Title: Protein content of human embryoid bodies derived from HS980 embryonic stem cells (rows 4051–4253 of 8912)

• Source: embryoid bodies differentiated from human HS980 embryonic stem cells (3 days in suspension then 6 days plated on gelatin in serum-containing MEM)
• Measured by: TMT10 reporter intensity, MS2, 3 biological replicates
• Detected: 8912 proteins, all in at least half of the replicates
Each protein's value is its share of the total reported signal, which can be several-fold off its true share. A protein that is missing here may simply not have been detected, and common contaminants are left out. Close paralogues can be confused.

{"Symbol": "PSMG2", "Accession": "Q969U7", "Protein": "Proteasome assembly chaperone 2", "Amount (ppm)": 52}
{"Symbol": "DENR", "Accession": "O43583", "Protein": "Density-regulated protein", "Amount (ppm)": 52}
{"Symbol": "N4BP2", "Accession": "Q86UW6", "Protein": "NEDD4-binding protein 2", "Amount (ppm)": 52}
{"Symbol": "MPHOSPH6", "Accession": "Q99547", "Protein": "M-phase phosphoprotein 6", "Amount (ppm)": 52}
{"Symbol": "GSTCD", "Accession": "Q8NEC7", "Protein": "Glutathione S-transferase C-terminal domain-containing protein", "Amount (ppm)": 52}
{"Symbol": "GALT", "Accession": "P07902", "Protein": "Galactose-1-phosphate uridylyltransferase", "Amount (ppm)": 52}
{"Symbol": "RAB3B", "Accession": "P20337", "Protein": "Ras-related protein Rab-3B", "Amount (ppm)": 52}
{"Symbol": "MRPS18B", "Accession": "Q9Y676", "Protein": "Small ribosomal subunit protein mS40", "Amount (ppm)": 52}
{"Symbol": "PAPOLG", "Accession": "Q9BWT3", "Protein": "Poly(A) polymerase gamma", "Amount (ppm)": 52}
{"Symbol": "RPAP1", "Accession": "Q9BWH6", "Protein": "RNA polymerase II-associated protein 1", "Amount (ppm)": 52}
{"Symbol": "TBC1D4", "Accession": "O60343", "Protein": "TBC1 domain family member 4", "Amount (ppm)": 52}
{"Symbol": "MAK16", "Accession": "Q9BXY0", "Protein": "Protein MAK16 homolog", "Amount (ppm)": 52}
{"Symbol": "NRBP1", "Accession": "Q9UHY1", "Protein": "Nuclear receptor-binding protein", "Amount (ppm)": 52}
{"Symbol": "ARMC1", "Accession": "Q9NVT9", "Protein": "Armadillo repeat-containing protein 1", "Amount (ppm)": 52}
{"Symbol": "S100A4", "Accession": "P26447", "Protein": "Protein S100-A4", "Amount (ppm)": 52}
{"Symbol": "OXA1L", "Accession": "Q15070", "Protein": "Mitochondrial inner membrane protein OXA1L", "Amount (ppm)": 52}
{"Symbol": "PRCC", "Accession": "Q92733", "Protein": "Proline-rich protein PRCC", "Amount (ppm)": 52}
{"Symbol": "TAF4", "Accession": "O00268", "Protein": "Transcription initiation factor TFIID subunit 4", "Amount (ppm)": 52}
{"Symbol": "TINAGL1", "Accession": "Q9GZM7", "Protein": "Tubulointerstitial nephritis antigen-like", "Amount (ppm)": 52}
{"Symbol": "GINS3", "Accession": "Q9BRX5", "Protein": "DNA replication complex GINS protein PSF3", "Amount (ppm)": 52}
{"Symbol": "ASF1A", "Accession": "Q9Y294", "Protein": "Histone chaperone ASF1A", "Amount (ppm)": 51}
{"Symbol": "RAB32", "Accession": "Q13637", "Protein": "Ras-related protein Rab-32", "Amount (ppm)": 51}
{"Symbol": "GAP43", "Accession": "P17677", "Protein": "Neuromodulin", "Amount (ppm)": 51}
{"Symbol": "DHPS", "Accession": "P49366", "Protein": "Deoxyhypusine synthase", "Amount (ppm)": 51}
{"Symbol": "MRPS10", "Accession": "P82664", "Protein": "Small ribosomal subunit protein uS10m", "Amount (ppm)": 51}
{"Symbol": "UFSP2", "Accession": "Q9NUQ7", "Protein": "Ufm1-specific protease 2", "Amount (ppm)": 51}
{"Symbol": "CCDC43", "Accession": "Q96MW1", "Protein": "Coiled-coil domain-containing protein 43", "Amount (ppm)": 51}
{"Symbol": "HABP4", "Accession": "Q5JVS0", "Protein": "Intracellular hyaluronan-binding protein 4", "Amount (ppm)": 51}
{"Symbol": "SAMD4B", "Accession": "Q5PRF9", "Protein": "Protein Smaug homolog 2", "Amount (ppm)": 51}
{"Symbol": "PFDN6", "Accession": "O15212", "Protein": "Prefoldin subunit 6", "Amount (ppm)": 51}
{"Symbol": "PRPF18", "Accession": "Q99633", "Protein": "Pre-mRNA-splicing factor 18", "Amount (ppm)": 51}
{"Symbol": "MRPL17", "Accession": "Q9NRX2", "Protein": "Large ribosomal subunit protein bL17m", "Amount (ppm)": 51}
{"Symbol": "SSR4", "Accession": "P51571", "Protein": "Translocon-associated protein subunit delta", "Amount (ppm)": 51}
{"Symbol": "CDK5RAP2", "Accession": "Q96SN8", "Protein": "CDK5 regulatory subunit-associated protein 2", "Amount (ppm)": 51}
{"Symbol": "EMSY", "Accession": "Q7Z589", "Protein": "BRCA2-interacting transcriptional repressor EMSY", "Amount (ppm)": 51}
{"Symbol": "SLC7A5", "Accession": "Q01650", "Protein": "Large neutral amino acids transporter small subunit 1", "Amount (ppm)": 51}
{"Symbol": "PPM1F", "Accession": "P49593", "Protein": "Protein phosphatase 1F", "Amount (ppm)": 51}
{"Symbol": "ANAPC2", "Accession": "Q9UJX6", "Protein": "Anaphase-promoting complex subunit 2", "Amount (ppm)": 51}
{"Symbol": "FIBP", "Accession": "O43427", "Protein": "Acidic fibroblast growth factor intracellular-binding protein", "Amount (ppm)": 51}
{"Symbol": "BRD1", "Accession": "O95696", "Protein": "Bromodomain-containing protein 1", "Amount (ppm)": 51}
{"Symbol": "ANK2", "Accession": "Q01484", "Protein": "Ankyrin-2", "Amount (ppm)": 51}
{"Symbol": "MTNAP1", "Accession": "Q9BSJ5", "Protein": "Mitochondrial nucleoid-associated protein 1", "Amount (ppm)": 51}
{"Symbol": "DAP", "Accession": "P51397", "Protein": "Death-associated protein 1", "Amount (ppm)": 51}
{"Symbol": "RRAGA/RRAGB", "Accession": "Q7L523", "Protein": "Ras-related GTP-binding protein A", "Amount (ppm)": 51}
{"Symbol": "MSI2", "Accession": "Q96DH6", "Protein": "RNA-binding protein Musashi homolog 2", "Amount (ppm)": 51}
{"Symbol": "ANKMY2", "Accession": "Q8IV38", "Protein": "Ankyrin repeat and MYND domain-containing protein 2", "Amount (ppm)": 51}
{"Symbol": "GPT2", "Accession": "Q8TD30", "Protein": "Alanine aminotransferase 2", "Amount (ppm)": 51}
{"Symbol": "SAP130", "Accession": "Q9H0E3", "Protein": "Histone deacetylase complex subunit SAP130", "Amount (ppm)": 51}
{"Symbol": "SLC35B2", "Accession": "Q8TB61", "Protein": "Adenosine 3'-phospho 5'-phosphosulfate transporter 1", "Amount (ppm)": 51}
{"Symbol": "SQOR", "Accession": "Q9Y6N5", "Protein": "Sulfide:quinone oxidoreductase, mitochondrial", "Amount (ppm)": 51}
{"Symbol": "NDRG2", "Accession": "Q9UN36", "Protein": "Protein NDRG2", "Amount (ppm)": 51}
{"Symbol": "MTM1", "Accession": "Q13496", "Protein": "Myotubularin", "Amount (ppm)": 51}
{"Symbol": "JADE3", "Accession": "Q92613", "Protein": "Protein Jade-3", "Amount (ppm)": 51}
{"Symbol": "SPG11", "Accession": "Q96JI7", "Protein": "Spatacsin", "Amount (ppm)": 51}
{"Symbol": "ERLIN1", "Accession": "O75477", "Protein": "Erlin-1", "Amount (ppm)": 51}
{"Symbol": "POLR3D", "Accession": "P05423", "Protein": "DNA-directed RNA polymerase III subunit RPC4", "Amount (ppm)": 51}
{"Symbol": "KIF5A", "Accession": "Q12840", "Protein": "Kinesin heavy chain isoform 5A", "Amount (ppm)": 51}
{"Symbol": "TBC1D2B", "Accession": "Q9UPU7", "Protein": "TBC1 domain family member 2B", "Amount (ppm)": 51}
{"Symbol": "MAP2K6", "Accession": "P52564", "Protein": "Dual specificity mitogen-activated protein kinase kinase 6", "Amount (ppm)": 51}
{"Symbol": "RINT1", "Accession": "Q6NUQ1", "Protein": "RAD50-interacting protein 1", "Amount (ppm)": 51}
{"Symbol": "PLBD1", "Accession": "Q6P4A8", "Protein": "Phospholipase B-like 1", "Amount (ppm)": 51}
{"Symbol": "GCSH", "Accession": "P23434", "Protein": "Glycine cleavage system H protein, mitochondrial", "Amount (ppm)": 51}
{"Symbol": "MCUR1", "Accession": "Q96AQ8", "Protein": "Mitochondrial calcium uniporter regulator 1", "Amount (ppm)": 51}
{"Symbol": "HDAC7", "Accession": "Q8WUI4", "Protein": "Histone deacetylase 7", "Amount (ppm)": 51}
{"Symbol": "LRRC8D", "Accession": "Q7L1W4", "Protein": "Volume-regulated anion channel subunit LRRC8D", "Amount (ppm)": 51}
{"Symbol": "MRPL22", "Accession": "Q9NWU5", "Protein": "Large ribosomal subunit protein uL22m", "Amount (ppm)": 51}
{"Symbol": "RHOT2", "Accession": "Q8IXI1", "Protein": "Mitochondrial Rho GTPase 2", "Amount (ppm)": 51}
{"Symbol": "MINDY3", "Accession": "Q9H8M7", "Protein": "Ubiquitin carboxyl-terminal hydrolase MINDY-3", "Amount (ppm)": 51}
{"Symbol": "MASTL", "Accession": "Q96GX5", "Protein": "Serine/threonine-protein kinase greatwall", "Amount (ppm)": 51}
{"Symbol": "SF3B5", "Accession": "Q9BWJ5", "Protein": "Splicing factor 3B subunit 5", "Amount (ppm)": 50}
{"Symbol": "ZFP36L1", "Accession": "Q07352", "Protein": "mRNA decay activator protein ZFP36L1", "Amount (ppm)": 50}
{"Symbol": "MTCL1", "Accession": "Q9Y4B5", "Protein": "Microtubule cross-linking factor 1", "Amount (ppm)": 50}
{"Symbol": "PKP4", "Accession": "Q99569", "Protein": "Plakophilin-4", "Amount (ppm)": 50}
{"Symbol": "CYCS", "Accession": "P99999", "Protein": "Cytochrome c", "Amount (ppm)": 50}
{"Symbol": "RHOU", "Accession": "Q7L0Q8", "Protein": "Rho-related GTP-binding protein RhoU", "Amount (ppm)": 50}
{"Symbol": "ATG4B", "Accession": "Q9Y4P1", "Protein": "Cysteine protease ATG4B", "Amount (ppm)": 50}
{"Symbol": "SNX18", "Accession": "Q96RF0", "Protein": "Sorting nexin-18", "Amount (ppm)": 50}
{"Symbol": "SP6", "Accession": "Q3SY56", "Protein": "Transcription factor Sp6", "Amount (ppm)": 50}
{"Symbol": "SPTY2D1", "Accession": "Q68D10", "Protein": "Protein SPT2 homolog", "Amount (ppm)": 50}
{"Symbol": "COMMD10", "Accession": "Q9Y6G5", "Protein": "COMM domain-containing protein 10", "Amount (ppm)": 50}
{"Symbol": "NENF", "Accession": "Q9UMX5", "Protein": "Neudesin", "Amount (ppm)": 50}
{"Symbol": "PUM2", "Accession": "Q8TB72", "Protein": "Pumilio homolog 2", "Amount (ppm)": 50}
{"Symbol": "PTGFRN", "Accession": "Q9P2B2", "Protein": "Prostaglandin F2 receptor negative regulator", "Amount (ppm)": 50}
{"Symbol": "PPP2R1B", "Accession": "P30154", "Protein": "Serine/threonine-protein phosphatase 2A 65 kDa regulatory subunit A beta isoform", "Amount (ppm)": 50}
{"Symbol": "TAF5", "Accession": "Q15542", "Protein": "Transcription initiation factor TFIID subunit 5", "Amount (ppm)": 50}
{"Symbol": "GTF2H2C", "Accession": "Q6P1K8", "Protein": "General transcription factor IIH subunit 2-like protein", "Amount (ppm)": 50}
{"Symbol": "HIRA", "Accession": "P54198", "Protein": "Protein HIRA", "Amount (ppm)": 50}
{"Symbol": "BRD8", "Accession": "Q9H0E9", "Protein": "Bromodomain-containing protein 8", "Amount (ppm)": 50}
{"Symbol": "PIGS", "Accession": "Q96S52", "Protein": "GPI-anchor transamidase component PIGS", "Amount (ppm)": 50}
{"Symbol": "HDHD5", "Accession": "Q9BXW7", "Protein": "Haloacid dehalogenase-like hydrolase domain-containing 5", "Amount (ppm)": 50}
{"Symbol": "STK35", "Accession": "Q8TDR2", "Protein": "Serine/threonine-protein kinase 35", "Amount (ppm)": 50}
{"Symbol": "LDLR", "Accession": "P01130", "Protein": "Low-density lipoprotein receptor", "Amount (ppm)": 50}
{"Symbol": "SKA3", "Accession": "Q8IX90", "Protein": "Spindle and kinetochore-associated protein 3", "Amount (ppm)": 50}
{"Symbol": "UFC1", "Accession": "Q9Y3C8", "Protein": "Ubiquitin-fold modifier-conjugating enzyme 1", "Amount (ppm)": 50}
{"Symbol": "MIB1", "Accession": "Q86YT6", "Protein": "E3 ubiquitin-protein ligase MIB1", "Amount (ppm)": 50}
{"Symbol": "SURF4", "Accession": "O15260", "Protein": "Surfeit locus protein 4", "Amount (ppm)": 50}
{"Symbol": "EIF2B5", "Accession": "Q13144", "Protein": "Translation initiation factor eIF2B subunit epsilon", "Amount (ppm)": 50}
{"Symbol": "PLXNA2", "Accession": "O75051", "Protein": "Plexin-A2", "Amount (ppm)": 50}
{"Symbol": "LAMTOR5", "Accession": "O43504", "Protein": "Ragulator complex protein LAMTOR5", "Amount (ppm)": 50}
{"Symbol": "CHAF1B", "Accession": "Q13112", "Protein": "Chromatin assembly factor 1 subunit B", "Amount (ppm)": 50}
{"Symbol": "GPR108", "Accession": "Q9NPR9", "Protein": "Protein GPR108", "Amount (ppm)": 50}
{"Symbol": "AUP1", "Accession": "Q9Y679", "Protein": "Lipid droplet-regulating VLDL assembly factor AUP1", "Amount (ppm)": 50}
{"Symbol": "ABLIM3", "Accession": "O94929", "Protein": "Actin-binding LIM protein 3", "Amount (ppm)": 50}
{"Symbol": "BICRA", "Accession": "Q9NZM4", "Protein": "BRD4-interacting chromatin-remodeling complex-associated protein", "Amount (ppm)": 50}
{"Symbol": "PASK", "Accession": "Q96RG2", "Protein": "PAS domain-containing serine/threonine-protein kinase", "Amount (ppm)": 49}
{"Symbol": "CNNM4", "Accession": "Q6P4Q7", "Protein": "Metal transporter CNNM4", "Amount (ppm)": 49}
{"Symbol": "CCN2", "Accession": "P29279", "Protein": "CCN family member 2", "Amount (ppm)": 49}
{"Symbol": "SLC29A1", "Accession": "Q99808", "Protein": "Equilibrative nucleoside transporter 1", "Amount (ppm)": 49}
{"Symbol": "RPL7L1", "Accession": "Q6DKI1", "Protein": "Ribosomal protein uL30-like", "Amount (ppm)": 49}
{"Symbol": "B4GALT4", "Accession": "O60513", "Protein": "Beta-1,4-galactosyltransferase 4", "Amount (ppm)": 49}
{"Symbol": "ACOT13", "Accession": "Q9NPJ3", "Protein": "Acyl-coenzyme A thioesterase 13", "Amount (ppm)": 49}
{"Symbol": "IMP3", "Accession": "Q9NV31", "Protein": "U3 small nucleolar ribonucleoprotein protein IMP3", "Amount (ppm)": 49}
{"Symbol": "ZNF813", "Accession": "Q6ZN06", "Protein": "Zinc finger protein 813", "Amount (ppm)": 49}
{"Symbol": "ZNF280C", "Accession": "Q8ND82", "Protein": "Zinc finger protein 280C", "Amount (ppm)": 49}
{"Symbol": "RNF25", "Accession": "Q96BH1", "Protein": "E3 ubiquitin-protein ligase RNF25", "Amount (ppm)": 49}
{"Symbol": "PRORP", "Accession": "O15091", "Protein": "Mitochondrial ribonuclease P catalytic subunit", "Amount (ppm)": 49}
{"Symbol": "MYADM", "Accession": "Q96S97", "Protein": "Myeloid-associated differentiation marker", "Amount (ppm)": 49}
{"Symbol": "PRKCH", "Accession": "P24723", "Protein": "Protein kinase C eta type", "Amount (ppm)": 49}
{"Symbol": "WRN", "Accession": "Q14191", "Protein": "Bifunctional 3'-5' exonuclease/ATP-dependent helicase WRN", "Amount (ppm)": 49}
{"Symbol": "YIF1B", "Accession": "Q5BJH7", "Protein": "Protein YIF1B", "Amount (ppm)": 49}
{"Symbol": "CYBC1", "Accession": "Q9BQA9", "Protein": "Cytochrome b-245 chaperone 1", "Amount (ppm)": 49}
{"Symbol": "GNB2", "Accession": "P62879", "Protein": "Guanine nucleotide-binding protein G(I)/G(S)/G(T) subunit beta-2", "Amount (ppm)": 49}
{"Symbol": "TMEM11", "Accession": "P17152", "Protein": "Transmembrane protein 11, mitochondrial", "Amount (ppm)": 49}
{"Symbol": "DNAAF10", "Accession": "Q96MX6", "Protein": "Dynein axonemal assembly factor 10", "Amount (ppm)": 49}
{"Symbol": "SAR1B", "Accession": "Q9Y6B6", "Protein": "Small COPII coat GTPase SAR1B", "Amount (ppm)": 49}
{"Symbol": "GSK3A", "Accession": "P49840", "Protein": "Glycogen synthase kinase-3 alpha", "Amount (ppm)": 49}
{"Symbol": "FASTKD5", "Accession": "Q7L8L6", "Protein": "FAST kinase domain-containing protein 5, mitochondrial", "Amount (ppm)": 49}
{"Symbol": "WDR91", "Accession": "A4D1P6", "Protein": "WD repeat-containing protein 91", "Amount (ppm)": 49}
{"Symbol": "NFRKB", "Accession": "Q6P4R8", "Protein": "Nuclear factor related to kappa-B-binding protein", "Amount (ppm)": 49}
{"Symbol": "PRR11", "Accession": "Q96HE9", "Protein": "Proline-rich protein 11", "Amount (ppm)": 49}
{"Symbol": "PPP3R1", "Accession": "P63098", "Protein": "Calcineurin subunit B type 1", "Amount (ppm)": 49}
{"Symbol": "WDR7", "Accession": "Q9Y4E6", "Protein": "WD repeat-containing protein 7", "Amount (ppm)": 49}
{"Symbol": "NTAN1", "Accession": "Q96AB6", "Protein": "Protein N-terminal asparagine amidohydrolase", "Amount (ppm)": 49}
{"Symbol": "SLC7A2", "Accession": "P52569", "Protein": "Cationic amino acid transporter 2", "Amount (ppm)": 49}
{"Symbol": "OSBPL2", "Accession": "Q9H1P3", "Protein": "Oxysterol-binding protein-related protein 2", "Amount (ppm)": 49}
{"Symbol": "HPS6", "Accession": "Q86YV9", "Protein": "BLOC-2 complex member HPS6", "Amount (ppm)": 49}
{"Symbol": "TMEM109", "Accession": "Q9BVC6", "Protein": "Voltage-gated monoatomic cation channel TMEM109", "Amount (ppm)": 49}
{"Symbol": "MAIP1", "Accession": "Q8WWC4", "Protein": "m-AAA protease-interacting protein 1, mitochondrial", "Amount (ppm)": 49}
{"Symbol": "ARHGEF40", "Accession": "Q8TER5", "Protein": "Rho guanine nucleotide exchange factor 40", "Amount (ppm)": 49}
{"Symbol": "OTUD6B", "Accession": "Q8N6M0", "Protein": "Deubiquitinase OTUD6B", "Amount (ppm)": 49}
{"Symbol": "VPS53", "Accession": "Q5VIR6", "Protein": "Vacuolar protein sorting-associated protein 53 homolog", "Amount (ppm)": 49}
{"Symbol": "RALB", "Accession": "P11234", "Protein": "Ras-related protein Ral-B", "Amount (ppm)": 49}
{"Symbol": "CLCN3", "Accession": "P51790", "Protein": "H(+)/Cl(-) exchange transporter 3", "Amount (ppm)": 49}
{"Symbol": "SNX7", "Accession": "Q9UNH6", "Protein": "Sorting nexin-7", "Amount (ppm)": 49}
{"Symbol": "ERCC3", "Accession": "P19447", "Protein": "General transcription and DNA repair factor IIH helicase/translocase subunit XPB", "Amount (ppm)": 49}
{"Symbol": "ZFC3H1", "Accession": "O60293", "Protein": "Zinc finger C3H1 domain-containing protein", "Amount (ppm)": 49}
{"Symbol": "VPS35L", "Accession": "Q7Z3J2", "Protein": "VPS35 endosomal protein-sorting factor-like", "Amount (ppm)": 49}
{"Symbol": "LRRC32", "Accession": "Q14392", "Protein": "Transforming growth factor beta activator LRRC32", "Amount (ppm)": 49}
{"Symbol": "QTRT2", "Accession": "Q9H974", "Protein": "Queuine tRNA-ribosyltransferase accessory subunit 2", "Amount (ppm)": 49}
{"Symbol": "RMND5A", "Accession": "Q9H871", "Protein": "E3 ubiquitin-protein transferase RMND5A", "Amount (ppm)": 49}
{"Symbol": "GID8", "Accession": "Q9NWU2", "Protein": "Glucose-induced degradation protein 8 homolog", "Amount (ppm)": 49}
{"Symbol": "TTC7A", "Accession": "Q9ULT0", "Protein": "Tetratricopeptide repeat protein 7A", "Amount (ppm)": 49}
{"Symbol": "MRPS12", "Accession": "O15235", "Protein": "Small ribosomal subunit protein uS12m", "Amount (ppm)": 48}
{"Symbol": "SMIM12", "Accession": "Q96EX1", "Protein": "Small integral membrane protein 12", "Amount (ppm)": 48}
{"Symbol": "POFUT1", "Accession": "Q9H488", "Protein": "GDP-fucose protein O-fucosyltransferase 1", "Amount (ppm)": 48}
{"Symbol": "RIMKLB", "Accession": "Q9ULI2", "Protein": "Beta-citrylglutamate synthase B", "Amount (ppm)": 48}
{"Symbol": "CDKAL1", "Accession": "Q5VV42", "Protein": "Threonylcarbamoyladenosine tRNA methylthiotransferase", "Amount (ppm)": 48}
{"Symbol": "RMND1", "Accession": "Q9NWS8", "Protein": "Required for meiotic nuclear division protein 1 homolog", "Amount (ppm)": 48}
{"Symbol": "TIMP3", "Accession": "P35625", "Protein": "Metalloproteinase inhibitor 3", "Amount (ppm)": 48}
{"Symbol": "NUMB", "Accession": "P49757", "Protein": "Protein numb homolog", "Amount (ppm)": 48}
{"Symbol": "HLTF", "Accession": "Q14527", "Protein": "Helicase-like transcription factor", "Amount (ppm)": 48}
{"Symbol": "CHD1L", "Accession": "Q86WJ1", "Protein": "Chromodomain-helicase-DNA-binding protein 1-like", "Amount (ppm)": 48}
{"Symbol": "RBM45", "Accession": "Q8IUH3", "Protein": "RNA-binding protein 45", "Amount (ppm)": 48}
{"Symbol": "PPP4C", "Accession": "P60510", "Protein": "Serine/threonine-protein phosphatase 4 catalytic subunit", "Amount (ppm)": 48}
{"Symbol": "DPY19L1", "Accession": "Q2PZI1", "Protein": "Protein C-mannosyl-transferase DPY19L1", "Amount (ppm)": 48}
{"Symbol": "SMTNL2", "Accession": "Q2TAL5", "Protein": "Smoothelin-like protein 2", "Amount (ppm)": 48}
{"Symbol": "RBSN", "Accession": "Q9H1K0", "Protein": "Rabenosyn-5", "Amount (ppm)": 48}
{"Symbol": "GPS2", "Accession": "Q13227", "Protein": "G protein pathway suppressor 2", "Amount (ppm)": 48}
{"Symbol": "OSTF1", "Accession": "Q92882", "Protein": "Osteoclast-stimulating factor 1", "Amount (ppm)": 48}
{"Symbol": "SENP6", "Accession": "Q9GZR1", "Protein": "Sentrin-specific protease 6", "Amount (ppm)": 48}
{"Symbol": "CENATAC", "Accession": "Q86UT8", "Protein": "Centrosomal AT-AC splicing factor", "Amount (ppm)": 48}
{"Symbol": "PDLIM4", "Accession": "P50479", "Protein": "PDZ and LIM domain protein 4", "Amount (ppm)": 48}
{"Symbol": "SH3D19", "Accession": "Q5HYK7", "Protein": "SH3 domain-containing protein 19", "Amount (ppm)": 48}
{"Symbol": "ADAMTS1", "Accession": "Q9UHI8", "Protein": "A disintegrin and metalloproteinase with thrombospondin motifs 1", "Amount (ppm)": 48}
{"Symbol": "MRPS31", "Accession": "Q92665", "Protein": "Small ribosomal subunit protein mS31", "Amount (ppm)": 48}
{"Symbol": "NISCH", "Accession": "Q9Y2I1", "Protein": "Nischarin", "Amount (ppm)": 48}
{"Symbol": "PPM1H", "Accession": "Q9ULR3", "Protein": "Protein phosphatase 1H", "Amount (ppm)": 48}
{"Symbol": "TMED4", "Accession": "Q7Z7H5", "Protein": "Transmembrane emp24 domain-containing protein 4", "Amount (ppm)": 48}
{"Symbol": "MAN1A2", "Accession": "O60476", "Protein": "Mannosyl-oligosaccharide 1,2-alpha-mannosidase IB", "Amount (ppm)": 48}
{"Symbol": "PLCB4", "Accession": "Q15147", "Protein": "1-phosphatidylinositol 4,5-bisphosphate phosphodiesterase beta-4", "Amount (ppm)": 48}
{"Symbol": "RAB43", "Accession": "Q86YS6", "Protein": "Ras-related protein Rab-43", "Amount (ppm)": 48}
{"Symbol": "GABPB1", "Accession": "Q06547", "Protein": "GA-binding protein subunit beta-1", "Amount (ppm)": 48}
{"Symbol": "CD63", "Accession": "P08962", "Protein": "CD63 antigen", "Amount (ppm)": 48}
{"Symbol": "RTN3", "Accession": "O95197", "Protein": "Reticulon-3", "Amount (ppm)": 48}
{"Symbol": "RRP36", "Accession": "Q96EU6", "Protein": "Ribosomal RNA processing protein 36 homolog", "Amount (ppm)": 48}
{"Symbol": "KMT2A", "Accession": "Q03164", "Protein": "Histone-lysine N-methyltransferase 2A", "Amount (ppm)": 48}
{"Symbol": "NSL1", "Accession": "Q96IY1", "Protein": "Kinetochore-associated protein NSL1 homolog", "Amount (ppm)": 48}
{"Symbol": "RIOK2", "Accession": "Q9BVS4", "Protein": "Serine/threonine-protein kinase RIO2", "Amount (ppm)": 48}
{"Symbol": "WDR45", "Accession": "Q9Y484", "Protein": "WD repeat domain phosphoinositide-interacting protein 4", "Amount (ppm)": 48}
{"Symbol": "UFM1", "Accession": "P61960", "Protein": "Ubiquitin-fold modifier 1", "Amount (ppm)": 48}
{"Symbol": "DNAJC21", "Accession": "Q5F1R6", "Protein": "DnaJ homolog subfamily C member 21", "Amount (ppm)": 48}
{"Symbol": "ARHGEF11", "Accession": "O15085", "Protein": "Rho guanine nucleotide exchange factor 11", "Amount (ppm)": 48}
{"Symbol": "HAUS8", "Accession": "Q9BT25", "Protein": "HAUS augmin-like complex subunit 8", "Amount (ppm)": 48}
{"Symbol": "KDSR", "Accession": "Q06136", "Protein": "3-ketodihydrosphingosine reductase", "Amount (ppm)": 48}
{"Symbol": "SLC39A7", "Accession": "Q92504", "Protein": "Zinc transporter SLC39A7", "Amount (ppm)": 48}
{"Symbol": "IREB2", "Accession": "P48200", "Protein": "Iron-responsive element-binding protein 2", "Amount (ppm)": 48}
{"Symbol": "WDR55", "Accession": "Q9H6Y2", "Protein": "WD repeat-containing protein 55", "Amount (ppm)": 48}
{"Symbol": "TAF1/TAF1L", "Accession": "P21675", "Protein": "Transcription initiation factor TFIID subunit 1", "Amount (ppm)": 48}
{"Symbol": "TAB2", "Accession": "Q9NYJ8", "Protein": "TGF-beta-activated kinase 1 and MAP3K7-binding protein 2", "Amount (ppm)": 48}
{"Symbol": "PPHLN1", "Accession": "F8W0Q9", "Protein": "Periphilin 1", "Amount (ppm)": 48}
{"Symbol": "CGAS", "Accession": "Q8N884", "Protein": "Cyclic GMP-AMP synthase", "Amount (ppm)": 48}
{"Symbol": "EPB41L1", "Accession": "Q9H4G0", "Protein": "Band 4.1-like protein 1", "Amount (ppm)": 48}
{"Symbol": "MPHOSPH8", "Accession": "Q99549", "Protein": "M-phase phosphoprotein 8", "Amount (ppm)": 48}